**SPAC644.13c Protein YIP4 in Schizosaccharomyces pombe [Q9P6P8]**

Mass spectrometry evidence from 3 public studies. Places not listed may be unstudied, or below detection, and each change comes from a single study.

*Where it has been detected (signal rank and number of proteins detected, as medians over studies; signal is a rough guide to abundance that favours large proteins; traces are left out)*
- cultured cells — no. 1200 of 3000 (2 studies, 1100 to 1400)

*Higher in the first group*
- fission yeast p41-nmt1:slp1 cells grown in EMM | thiamine (4 h, slp1 repression) vs 0 h | 1.8x (n=4)
- fission yeast p41-nmt1:slp1 cells grown in EMM | thiamine (5 h, slp1 repression) vs 0 h | 2.3x (n=4)
- fission yeast p41-nmt1:slp1 cells grown in EMM | thiamine (6 h, slp1 repression) vs 0 h | 2.2x (n=4)
- Schizosaccharomyces pombe whole-cell lysates | phosphate-free medium for 4 h vs before starvation | 1.3x
- Schizosaccharomyces pombe whole-cell lysates | phosphate-free medium for 8 h vs before starvation | 1.8x
- Schizosaccharomyces pombe whole-cell lysates | phosphate-free medium for 12 h vs before starvation | 1.7x
- Schizosaccharomyces pombe whole-cell lysates | phosphate-free medium for 24 h vs before starvation | 1.9x